# Sus scrofa Acidic leucine-rich nuclear phosphoprotein 32 family member (ANP32E) [A0A286ZL69]

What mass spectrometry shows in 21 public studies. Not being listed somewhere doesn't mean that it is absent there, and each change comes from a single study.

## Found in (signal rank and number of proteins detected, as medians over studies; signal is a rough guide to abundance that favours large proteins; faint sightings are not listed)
* proximal colon  #340 of 3500 (1 study)
* pancreatic ductal organoids  #740 of 8300 (1 study)
* peripheral blood mononuclear cells  #600 of 2800 (1 study)
* cecum  #830 of 3500 (1 study)
* stomach fundus  #840 of 2400 (1 study)
* airway leukocytes  #920 of 2400 (1 study)
* lung  #1300 of 4600 (1 study)
* breast  #1000 of 2200 (1 study)
* small intestine submucosa  #820 of 1300 (1 study)
* IPEC-J2 cells (Sus scrofa with Salmonella enterica)  #1100 of 2100 (1 study)
* lung upper lobe  #1300 of 2900 (1 study)
* lung lower lobe  #1400 of 3200 (1 study)
* fermented sausage (Sus scrofa with Lactococcus lactis)  #1100 of 1900 (1 study)
* granulosa cells  #1400 of 3100 (1 study)
* longissimus dorsi muscle  #1900 of 5100 (1 study)
* cerebral cortex  #1900 of 4600 (1 study)
* lung  #1900 of 4200 (2 studies, 1400 to 2400)
* distal colon  #1700 of 3200 (1 study)
* IPEC-J2 cells  #1400 of 2000 (1 study)
* anterior pituitary cells  #2500 of 6400 (1 study)
* heart left ventricle  #2000 of 3500 (1 study)
* pancreas  #2700 of 6500 (2 studies, 2400 to 3100)
* liver  #2600 of 5600 (1 study)
* left atrium  #3000 of 5200 (1 study)
* left ventricle  #3100 of 5000 (1 study)
* right atrium  #3200 of 5200 (1 study)
* caudate nucleus  #3500 of 5100 (1 study)

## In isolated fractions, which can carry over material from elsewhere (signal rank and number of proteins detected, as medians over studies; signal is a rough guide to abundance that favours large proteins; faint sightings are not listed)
* small intestine, extracellular matrix  #170 of 700 (1 study)
* small intestine, decellularized extracellular matrix  #210 of 730 (1 study)

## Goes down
* longissimus dorsi muscle of large-body Lijiang pigs | 6 months vs 0 months old, large-body Lijiang pigs | 1.9× (n=3)